Title: NLRX1, NLR family member X1, Canis lupus [E2RA47]

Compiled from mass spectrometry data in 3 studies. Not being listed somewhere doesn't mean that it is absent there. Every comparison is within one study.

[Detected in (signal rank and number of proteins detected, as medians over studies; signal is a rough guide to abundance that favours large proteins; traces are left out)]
• mammary tumor  no. 1400 of 2000 (1 study)
• endothelial colony-forming cells  no. 4200 of 7200 (1 study)

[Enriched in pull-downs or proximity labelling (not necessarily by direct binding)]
• claudin 10b pull-down vs GFP alone — anti-GFP pull-downs from MDCK-C7 cells expressing tagged human claudins or GFP — 2.3-fold (n=4)
• claudin 12 pull-down vs GFP alone — anti-GFP pull-downs from MDCK-C7 cells expressing tagged human claudins or GFP — 2.6-fold (n=4)
• claudin 5 pull-down vs GFP alone — anti-GFP pull-downs from MDCK-C7 cells expressing tagged human claudins or GFP — 3.8-fold (n=4)